## Sus scrofa ABCB6 – ATP binding cassette subfamily B member 6 (Langereis blood group) [F1SR85]

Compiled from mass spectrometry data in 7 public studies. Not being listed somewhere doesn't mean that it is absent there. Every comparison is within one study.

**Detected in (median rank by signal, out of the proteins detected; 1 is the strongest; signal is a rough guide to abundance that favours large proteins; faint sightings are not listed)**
  pancreatic ductal organoids	rank 600 of 8300 (1 study)
  right ventricle	rank 670 of 5000 (1 study)
  left atrium	rank 750 of 5200 (1 study)
  right atrium	rank 770 of 5200 (1 study)
  left ventricle	rank 790 of 5000 (1 study)
  pancreas	rank 930 of 6900 (1 study)
  lung	rank 1300 of 6100 (1 study)
  proximal colon	rank 1600 of 3500 (1 study)
  cecum	rank 1900 of 3500 (1 study)
  ileum	rank 2000 of 3300 (1 study)
  duodenum	rank 2100 of 3500 (1 study)
  anterior pituitary cells	rank 2900 of 6400 (1 study)
  jejunum	rank 2300 of 3500 (1 study)

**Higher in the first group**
  6 months vs 0 months old, large-body Lijiang pigs, in longissimus dorsi muscle of large-body Lijiang pigs: 2.2-fold (n=3)
  6 months vs 0 months old, small-body Lijiang pigs, in longissimus dorsi muscle of small-body Lijiang pigs: 2.5-fold (n=3)